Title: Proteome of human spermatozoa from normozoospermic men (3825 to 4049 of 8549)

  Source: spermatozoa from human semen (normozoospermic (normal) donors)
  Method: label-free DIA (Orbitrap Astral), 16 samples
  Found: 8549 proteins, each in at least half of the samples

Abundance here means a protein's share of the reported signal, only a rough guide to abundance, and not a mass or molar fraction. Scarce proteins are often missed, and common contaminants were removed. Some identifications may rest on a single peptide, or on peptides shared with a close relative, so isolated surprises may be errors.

3825. STEAP2 [Q8NFT2]  23 ppm
3826. SH3PXD2B [A1X283]  23 ppm, detected in 15 of 16
3827. RASA1 [P20936]  23 ppm
3828. CNTNAP2 [Q9UHC6]  23 ppm, detected in 15 of 16
3829. CACNA2D1 [P54289]  23 ppm
3830. CPS1 [P31327]  23 ppm
3831. HNRNPUL1 [Q9BUJ2]  23 ppm
3832. AKR7A3 [O95154]  23 ppm
3833. NUDT9 [Q9BW91]  23 ppm
3834. PTGES2 [Q9H7Z7]  23 ppm
3835. TNKS [O95271]  23 ppm, detected in 15 of 16
3836. CYRIB [Q9NUQ9]  23 ppm
3837. STPG3 [Q8N7X2]  23 ppm
3838. TRIM65 [Q6PJ69]  23 ppm, detected in 14 of 16
3839. SLC45A3 [Q96JT2]  23 ppm
3840. CNOT11 [Q9UKZ1]  23 ppm
3841. AQP11 [Q8NBQ7]  23 ppm
3842. HDAC1 [Q13547]  23 ppm
3843. AADAT [Q8N5Z0]  23 ppm
3844. CEPT1 [Q9Y6K0]  23 ppm
3845. TMEM30B [Q3MIR4]  23 ppm
3846. RAB9A [P51151]  23 ppm
3847. TSPAN3 [O60637]  23 ppm
3848. FMOD [Q06828]  23 ppm
3849. COL12A1 [Q99715]  23 ppm
3850. CYBC1 [Q9BQA9]  23 ppm
3851. TDRKH [Q9Y2W6]  23 ppm
3852. TMEM160 [Q9NX00]  23 ppm
3853. VMP1 [Q96GC9]  23 ppm
3854. NPIPB15 [A6NHN6]  23 ppm
3855. VAMP8 [Q9BV40]  23 ppm
3856. PCTP [Q9UKL6]  23 ppm
3857. OFD1 [O75665]  23 ppm
3858. DNAAF19 [Q8IW40]  23 ppm
3859. TOR1A [O14656]  23 ppm
3860. VPS51 [Q9UID3]  23 ppm
3861. TSC22D3 [Q99576]  23 ppm
3862. PEDS1 [A5PLL7]  23 ppm
3863. METRN [Q9UJH8]  23 ppm
3864. MFAP3L [O75121]  23 ppm
3865. ABRACL [Q9P1F3]  23 ppm
3866. RNF17 [Q9BXT8]  23 ppm
3867. GULP1 [Q9UBP9]  23 ppm
3868. AKT1 [P31749]  23 ppm
3869. USP10 [Q14694]  22 ppm
3870. DEFB132 [Q7Z7B7]  22 ppm
3871. CYP4F2 [P78329]  22 ppm
3872. STXBP5 [Q5T5C0]  22 ppm
3873. TUBAL3 [A6NHL2]  22 ppm
3874. RWDD1 [Q9H446]  22 ppm, detected in 15 of 16
3875. DNAJB9 [Q9UBS3]  22 ppm
3876. TNFSF13 [O75888]  22 ppm
3877. PRKCB [P05771]  22 ppm
3878. MED24 [O75448]  22 ppm
3879. AGTRAP [Q6RW13]  22 ppm
3880. STIM1 [Q13586]  22 ppm
3881. TRAFD1 [O14545]  22 ppm
3882. NMD3 [Q96D46]  22 ppm
3883. FAM186B [Q8IYM0]  22 ppm
3884. NUPR2 [A6NF83]  22 ppm
3885. CPAMD8 [Q8IZJ3]  22 ppm
3886. PARVB [Q9HBI1]  22 ppm
3887. UBE2B [P63146]  22 ppm
3888. NXN [Q6DKJ4]  22 ppm
3889. CASP8 [Q14790]  22 ppm
3890. PAK4 [O96013]  22 ppm
3891. AKT2 [P31751]  22 ppm
3892. UBE4B [O95155]  22 ppm
3893. STRIP1 [Q5VSL9]  22 ppm
3894. TOMM20 [Q15388]  22 ppm
3895. PNPLA7 [Q6ZV29]  22 ppm
3896. RNF170 [Q96K19]  22 ppm
3897. TSC22D1 [Q15714]  22 ppm
3898. RINT1 [Q6NUQ1]  22 ppm
3899. FITM2 [Q8N6M3]  22 ppm
3900. ATG16L1 [Q676U5]  22 ppm
3901. GGACT [Q9BVM4]  22 ppm
3902. PAQR3 [Q6TCH7]  22 ppm
3903. LEMD1 [Q68G75]  22 ppm
3904. DYNC2I2 [Q96EX3]  22 ppm
3905. RAB3IP [Q96QF0]  22 ppm
3906. PGM2L1 [Q6PCE3]  22 ppm
3907. DEFB127 [Q9H1M4]  22 ppm
3908. EIF2AK4 [Q9P2K8]  22 ppm
3909. SARAF [Q96BY9]  22 ppm
3910. VTI1B [Q9UEU0]  22 ppm
3911. FHIP2A [Q5W0V3]  22 ppm
3912. DOCK1 [Q14185]  22 ppm
3913. FER1L5 [A0AVI2]  22 ppm, detected in 15 of 16
3914. ARL6IP1 [Q15041]  22 ppm
3915. ISLR2 [Q6UXK2]  22 ppm
3916. NTN4 [Q9HB63]  22 ppm
3917. HERPUD2 [Q9BSE4]  22 ppm
3918. PNPLA8 [Q9NP80]  22 ppm
3919. KDELR1 [P24390]  22 ppm
3920. SPG7 [Q9UQ90]  22 ppm
3921. EARS2 [Q5JPH6]  22 ppm
3922. PDE1A [P54750]  22 ppm
3923. GOT1L1 [Q8NHS2]  22 ppm
3924. EXOG [Q9Y2C4]  22 ppm
3925. VPS33B [Q9H267]  22 ppm
3926. IGF2R [P11717]  22 ppm
3927. ZRANB2 [O95218]  22 ppm
3928. N4BP1 [O75113]  22 ppm
3929. SMCR8 [Q8TEV9]  22 ppm
3930. MKKS [Q9NPJ1]  22 ppm
3931. IQSEC1 [Q6DN90]  22 ppm
3932. FN3KRP [Q9HA64]  22 ppm
3933. PKLR [P30613]  22 ppm
3934. PACS1 [Q6VY07]  22 ppm
3935. PSPH [P78330]  22 ppm
3936. CDC16 [Q13042]  22 ppm
3937. NBPF10 [Q6P3W6]  22 ppm
3938. PEX19 [P40855]  22 ppm
3939. NPRL3 [Q12980]  22 ppm
3940. ADAD1 [Q96M93]  22 ppm
3941. PTK2B [Q14289]  22 ppm
3942. PPIP5K2 [O43314]  22 ppm
3943. ALDH18A1 [P54886]  22 ppm
3944. TOM1L1 [O75674]  22 ppm
3945. SIK2 [Q9H0K1]  22 ppm, detected in 15 of 16
3946. DHTKD1 [Q96HY7]  22 ppm
3947. VBP1 [P61758]  22 ppm
3948. LRRIQ3 [A6PVS8]  22 ppm
3949. FKBP3 [Q00688]  21 ppm
3950. TARS2 [Q9BW92]  21 ppm
3951. APEX1 [P27695]  21 ppm
3952. DBNL [Q9UJU6]  21 ppm
3953. ALG11 [Q2TAA5]  21 ppm
3954. OPTN [Q96CV9]  21 ppm
3955. C5AR1 [P21730]  21 ppm, detected in 13 of 16
3956. PTTG1IP2 [P0DTF9]  21 ppm
3957. SIDT2 [Q8NBJ9]  21 ppm
3958. TCTN1 [Q2MV58]  21 ppm
3959. RALGAPA2 [Q2PPJ7]  21 ppm
3960. BROX [Q5VW32]  21 ppm
3961. STK38L [Q9Y2H1]  21 ppm
3962. RSU1 [Q15404]  21 ppm
3963. PTEN [P60484]  21 ppm
3964. SLIT1 [O75093]  21 ppm
3965. BCAN [Q96GW7]  21 ppm
3966. DHX15 [O43143]  21 ppm
3967. CCAR2 [Q8N163]  21 ppm
3968. GAS1 [P54826]  21 ppm
3969. BABAM1 [Q9NWV8]  21 ppm
3970. ACBD3 [Q9H3P7]  21 ppm
3971. MACROD1 [Q9BQ69]  21 ppm
3972. GCNT2 [Q8N0V5]  21 ppm
3973. HLA-H [P01893]  21 ppm
3974. KLK11 [Q9UBX7]  21 ppm
3975. TEX38 [Q6PEX7]  21 ppm
3976. CD14 [P08571]  21 ppm
3977. KLHL25 [Q9H0H3]  21 ppm, detected in 12 of 16
3978. RTL8C [A6ZKI3]  21 ppm, detected in 15 of 16
3979. CTAGE8/CTAGE4 [P0CG41]  21 ppm
3980. SHPK [Q9UHJ6]  21 ppm
3981. ILF2 [Q12905]  21 ppm
3982. RHBDD3 [Q9Y3P4]  21 ppm
3983. PCCA [P05165]  21 ppm
3984. BICD2 [Q8TD16]  21 ppm
3985. HELZ2 [Q9BYK8]  21 ppm, detected in 15 of 16
3986. IKBKB [O14920]  21 ppm
3987. FAM187A [A6NFU0]  21 ppm
3988. SDK1 [Q7Z5N4]  21 ppm, detected in 15 of 16
3989. CLDN3 [O15551]  21 ppm
3990. TM7SF2 [O76062]  21 ppm
3991. ACOT1 [Q86TX2]  21 ppm
3992. RDH16 [O75452]  21 ppm
3993. ITLN1 [Q8WWA0]  21 ppm, detected in 15 of 16
3994. SNRPB/SNRPN [P14678]  21 ppm
3995. OSGEPL1 [Q9H4B0]  21 ppm
3996. TPST1 [O60507]  21 ppm
3997. NUDT16L1 [Q9BRJ7]  21 ppm
3998. RAC3 [P60763]  21 ppm, detected in 15 of 16
3999. MTMR6 [Q9Y217]  21 ppm
4000. KDSR [Q06136]  21 ppm
4001. TTC16 [Q8NEE8]  21 ppm
4002. BRCC3 [P46736]  21 ppm
4003. LEPROTL1 [O95214]  21 ppm
4004. OLFM2 [O95897]  21 ppm
4005. RARS2 [Q5T160]  21 ppm
4006. RPIA [P49247]  21 ppm
4007. SLK [Q9H2G2]  21 ppm
4008. ATXN7L3B [Q96GX2]  21 ppm
4009. GPR107 [Q5VW38]  21 ppm
4010. PTPRJ [Q12913]  21 ppm
4011. ELOVL1 [Q9BW60]  21 ppm
4012. CADM1 [Q9BY67]  21 ppm
4013. LIMD1 [Q9UGP4]  21 ppm
4014. RPTOR [Q8N122]  21 ppm
4015. PFDN5 [Q99471]  21 ppm
4016. CAPN7 [Q9Y6W3]  21 ppm
4017. SOAT1 [P35610]  21 ppm
4018. INPP5F [Q9Y2H2]  21 ppm
4019. SYT5 [O00445]  21 ppm
4020. SMAD1 [Q15797]  21 ppm
4021. TBC1D16 [Q8TBP0]  21 ppm
4022. RARRES1 [P49788]  21 ppm
4023. ARMH3 [Q5T2E6]  21 ppm
4024. VWA5A [O00534]  21 ppm
4025. ZNRF4 [Q8WWF5]  21 ppm
4026. INTS1 [Q8N201]  21 ppm
4027. ZDHHC19 [Q8WVZ1]  21 ppm
4028. NPAT [Q14207]  21 ppm
4029. DUOX1 [Q9NRD9]  21 ppm
4030. WWC3 [Q9ULE0]  21 ppm
4031. TOMM40L [Q969M1]  21 ppm
4032. CSAD [Q9Y600]  21 ppm
4033. NEK1 [Q96PY6]  21 ppm
4034. B4GALT1 [P15291]  20 ppm
4035. LCLAT1 [Q6UWP7]  20 ppm
4036. SNX4 [O95219]  20 ppm
4037. IFT43 [Q96FT9]  20 ppm
4038. TNFAIP6 [P98066]  20 ppm
4039. GXYLT1 [Q4G148]  20 ppm
4040. GNPDA2 [Q8TDQ7]  20 ppm
4041. COMMD2 [Q86X83]  20 ppm
4042. NUDT16 [Q96DE0]  20 ppm
4043. LYZ [P61626]  20 ppm
4044. CFAP36 [Q96G28]  20 ppm
4045. LITAF [Q99732]  20 ppm
4046. GOSR1 [O95249]  20 ppm
4047. DNAJB4 [Q9UDY4]  20 ppm
4048. SGSM3 [Q96HU1]  20 ppm
4049. PPCDC [Q96CD2]  20 ppm